B4DLV7, Rab GDP dissociation inhibitor in Homo sapiens

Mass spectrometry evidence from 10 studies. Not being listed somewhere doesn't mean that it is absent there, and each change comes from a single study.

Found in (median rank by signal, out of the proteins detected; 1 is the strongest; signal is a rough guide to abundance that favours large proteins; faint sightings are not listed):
• T2 cells; no. 140 of 4700 (1 study)
• coronary artery smooth muscle cells; no. 130 of 3600 (2 studies, 120 to 140)
• gingival fibroblasts (Homo sapiens with Human alphaherpesvirus 1); no. 230 of 5200 (1 study)
• hTERT-BJ-5ta fibroblasts; no. 200 of 2300 (1 study)
• craniopharyngioma; no. 300 of 5300 (1 study)
• liver microtissues; no. 210 of 1300 (1 study)

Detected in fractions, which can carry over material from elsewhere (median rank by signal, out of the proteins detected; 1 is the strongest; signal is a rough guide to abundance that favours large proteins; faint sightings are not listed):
• RPE-1 cells, culture medium; no. 90 of 410 (1 study)

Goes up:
• interferon gamma (M1 polarisation) vs M-CSF-only control — surface proteins of human monocyte-derived macrophages differentiated in culture from CD14+ blood monocytes — 2.9x (n=2)

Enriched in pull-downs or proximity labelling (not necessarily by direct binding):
• TLR7 probe vs IgG control — streptavidin pull-downs of cell-surface proximity-labelled human MEL562 melanoma cells — 27x (n=3)